Title: Arabidopsis thaliana DEGP8, Protease Do-like 8, chloroplastic

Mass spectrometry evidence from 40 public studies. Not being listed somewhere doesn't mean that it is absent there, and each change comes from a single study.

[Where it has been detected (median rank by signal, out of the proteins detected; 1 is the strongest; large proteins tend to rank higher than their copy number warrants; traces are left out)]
- dry seed | rank 900 of 2800 (1 study)
- leaf | rank 990 of 3000 (9 studies, middle half 930 to 1100)
- seedling | rank 1300 of 4700 (13 studies, middle half 1200 to 1700)
- seedling (Arabidopsis thaliana with Actinacidiphila bryophytorum) | rank 1200 of 2400 (1 study)
- seedling (Arabidopsis thaliana with Actinacidiphila cocklensis) | rank 1200 of 2400 (1 study)
- leaf epidermis (Arabidopsis thaliana with Fusarium graminearum) | rank 1600 of 3600 (1 study)
- seed | rank 2400 of 7800 (1 study)
- shoot | rank 1900 of 4400 (5 studies, 1200 to 2100)
- whole plant | rank 2500 of 5600 (4 studies, 1300 to 3600)
- rosette | rank 2100 of 3800 (3 studies, 1700 to 2400)

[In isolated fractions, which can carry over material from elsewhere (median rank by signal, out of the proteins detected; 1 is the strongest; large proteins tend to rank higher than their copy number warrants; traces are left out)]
- shoot, thylakoids | rank 360 of 2600 (1 study)
- leaf, ammonium sulfate fraction | rank 400 of 1300 (1 study)
- chloroplasts | rank 1100 of 3700 (1 study)

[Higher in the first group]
- leaves of 5-week-old Arabidopsis thaliana Col-0 plants | 8 h high light vs normal light | 2.2-fold (n=4)
- seeds of Arabidopsis thaliana accession Cvi-0 vs seeds of Arabidopsis thaliana accession Col-0 | Cvi-0 vs Col-0, imbibed seeds, polysomal fraction | 2.4-fold (n=3)
- Arabidopsis thaliana plants | nitrogen starvation vs control with nitrogen, in atg8 nine-gene mutant | 1.9-fold (n=4)

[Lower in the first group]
- leaves of mature rosette of Arabidopsis thaliana | ciaf1-1 mutant vs wild type Col-0 | 1.4-fold (n=2)
- seeds of Arabidopsis thaliana accession Cvi-0 | imbibed (48 h) vs after-ripened seeds, monosomal fraction | 2.5-fold (n=3)
- seedlings of Arabidopsis thaliana Col-0 | gun1-101 clpc1 double mutant (20 days) vs wild type (11 days) | 2.5-fold (n=3)
- seedlings of Arabidopsis thaliana Col-0 | 150 mM NaCl for 2 days vs untreated, in Col-0 | 1.7-fold (n=3)
- Arabidopsis thaliana plants | carbon starvation vs control with carbon, in atg5 knockout | 1.8-fold (n=4)
- Arabidopsis thaliana plants | carbon starvation vs control with carbon, in atg8 nine-gene mutant | 2.3-fold (n=4)